PR domain zinc finger protein 2 (Prdm2) in Rattus norvegicus

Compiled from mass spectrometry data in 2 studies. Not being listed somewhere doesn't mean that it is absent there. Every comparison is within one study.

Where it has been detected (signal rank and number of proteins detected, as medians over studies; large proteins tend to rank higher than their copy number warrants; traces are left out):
  INS-1E cells: no. 6200 of 10000 (1 study)

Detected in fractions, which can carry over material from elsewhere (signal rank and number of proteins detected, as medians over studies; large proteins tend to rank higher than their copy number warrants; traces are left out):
  INS-1E cells, nucleus: no. 1800 of 9300 (1 study)

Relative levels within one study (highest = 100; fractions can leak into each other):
  fractions of INS-1E cells: nucleus 100, whole 8, membranes 5

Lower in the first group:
  3 days of differentiation vs undifferentiated myoblasts [membrane-enriched fraction of rat L6 myoblast cell line differentiated into myotubes]: 1.4x (n=3)
  7-day myotubes vs undifferentiated myoblasts [membrane-enriched fraction of rat L6 myoblast cell line differentiated into myotubes]: 1.7x (n=3)

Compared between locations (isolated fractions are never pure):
  nucleus vs total lysate [Rattus norvegicus INS-1E cells]: 11x higher (n=3)